Saccharomyces cerevisiae MEP2 Ammonium transporter MEP2

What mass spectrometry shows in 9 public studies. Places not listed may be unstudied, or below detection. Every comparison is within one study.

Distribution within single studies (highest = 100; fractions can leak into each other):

- fractions of cultured cells: 6,000 g pellet 100, 1,000 g pellet 93, 3,000 g pellet 90, 12,000 g pellet 73, down to 24,000 g pellet 37

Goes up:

- nitrogen limitation (C/N 30) vs carbon limitation — Saccharomyces cerevisiae chemostat cultures at dilution rate 0.2 per hour — 19-fold (n=2)
- nitrogen limitation (C/N 50) vs carbon limitation — Saccharomyces cerevisiae chemostat cultures at dilution rate 0.2 per hour — 16-fold (n=2)
- nitrogen limitation (C/N 115) vs carbon limitation — Saccharomyces cerevisiae chemostat cultures at dilution rate 0.2 per hour — 17-fold (n=2)
- 10 h vs 0 h in sporulation medium — diploid SK1 budding yeast cells — 2.9-fold (n=3)
- PMR1 deletion vs wild type — Saccharomyces cerevisiae cells grown on synthetic minimal glucose medium for 24 h — 1.5-fold (n=3)

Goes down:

- ubc4 deletion vs wild type — exponentially growing Saccharomyces cerevisiae W303 cells in YEPD medium at 25 °C — 3-fold (n=3)
- atg13 deletion vs wild type, both under nitrogen starvation — Saccharomyces cerevisiae W303-derived yeast cells — 1.8-fold (n=3)
- 8 mM DTT (2 h) vs untreated — whole-cell homogenate of Saccharomyces cerevisiae (strain SSY122) cells grown in SCD medium — 2.6-fold (n=3)
- 2 ug/ml tunicamycin (3 h) vs untreated — whole-cell homogenate of Saccharomyces cerevisiae (strain SSY122) cells grown in SCD medium — 2.4-fold (n=3)

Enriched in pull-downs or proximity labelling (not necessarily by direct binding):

- eGFP-Atg8 pull-down (wild-type Ede1) vs untagged control — anti-GFP pull-downs from rapamycin-treated Saccharomyces cerevisiae cells — quantified only in Atg8 with Ede1 (n=4)

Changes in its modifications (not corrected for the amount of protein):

- S460 phosphorylation (P41948): rim15 deletion vs wild type, both treated with rapamycin for 1 h — Saccharomyces cerevisiae cells grown in synthetic dextrose complete medium — 4.9-fold lower (n=3)
- S460 phosphorylation (P41948): nitrogen starvation vs exponential growth, wild type — Saccharomyces cerevisiae wild-type cells grown in synthetic dextrose complete medium — 7.6-fold higher (n=6)
- S484 phosphorylation (P41948): rapamycin for 1 h vs untreated, in npr1 deletion cells — Saccharomyces cerevisiae cells grown in synthetic dextrose complete medium — 5.9-fold higher (n=3)
- S487 phosphorylation (P41948): rapamycin for 1 h vs untreated, in npr1 deletion cells — Saccharomyces cerevisiae cells grown in synthetic dextrose complete medium — 6.6-fold higher (n=3)
- S487 phosphorylation (P41948): nitrogen starvation vs exponential growth, wild type — Saccharomyces cerevisiae wild-type cells grown in synthetic dextrose complete medium — 1.9-fold higher (n=6)
- S490 phosphorylation (P41948): rim15 deletion vs wild type, both treated with rapamycin for 1 h — Saccharomyces cerevisiae cells grown in synthetic dextrose complete medium — 5.2-fold lower (n=3)
- S490 phosphorylation (P41948): rapamycin for 1 h vs untreated, in npr1 deletion cells — Saccharomyces cerevisiae cells grown in synthetic dextrose complete medium — 20-fold higher (n=3)
- S490 phosphorylation (P41948): nitrogen starvation vs exponential growth, wild type — Saccharomyces cerevisiae wild-type cells grown in synthetic dextrose complete medium — 5.7-fold higher (n=6)
- S491 phosphorylation (P41948): rim15 deletion vs wild type, both treated with rapamycin for 1 h — Saccharomyces cerevisiae cells grown in synthetic dextrose complete medium — 4.2-fold lower (n=3)
- S491 phosphorylation (P41948): rapamycin for 1 h vs untreated, in npr1 deletion cells — Saccharomyces cerevisiae cells grown in synthetic dextrose complete medium — 27-fold higher (n=3)
- S491 phosphorylation (P41948): nitrogen starvation vs exponential growth, wild type — Saccharomyces cerevisiae wild-type cells grown in synthetic dextrose complete medium — 13-fold higher (n=6)
- T459 phosphorylation (P41948): nitrogen starvation vs exponential growth, wild type — Saccharomyces cerevisiae wild-type cells grown in synthetic dextrose complete medium — 7.2-fold higher (n=6)
- T478 phosphorylation (P41948): nitrogen starvation vs exponential growth, wild type — Saccharomyces cerevisiae wild-type cells grown in synthetic dextrose complete medium — 1.7-fold higher (n=6)
- T492 phosphorylation (P41948): rim15 deletion vs wild type, both treated with rapamycin for 1 h — Saccharomyces cerevisiae cells grown in synthetic dextrose complete medium — 4.6-fold lower (n=3)
- T492 phosphorylation (P41948): rapamycin for 1 h vs untreated, in npr1 deletion cells — Saccharomyces cerevisiae cells grown in synthetic dextrose complete medium — 12-fold higher (n=3)
- T492 phosphorylation (P41948): nitrogen starvation vs exponential growth, wild type — Saccharomyces cerevisiae wild-type cells grown in synthetic dextrose complete medium — 12-fold higher (n=6)
- T495 phosphorylation (P41948): rim15 deletion vs wild type, both treated with rapamycin for 1 h — Saccharomyces cerevisiae cells grown in synthetic dextrose complete medium — 3.8-fold lower (n=3)
- T495 phosphorylation (P41948): rapamycin for 1 h vs untreated, in npr1 deletion cells — Saccharomyces cerevisiae cells grown in synthetic dextrose complete medium — 11-fold higher (n=3)
- T495 phosphorylation (P41948): nitrogen starvation vs exponential growth, wild type — Saccharomyces cerevisiae wild-type cells grown in synthetic dextrose complete medium — 2.8-fold higher (n=6)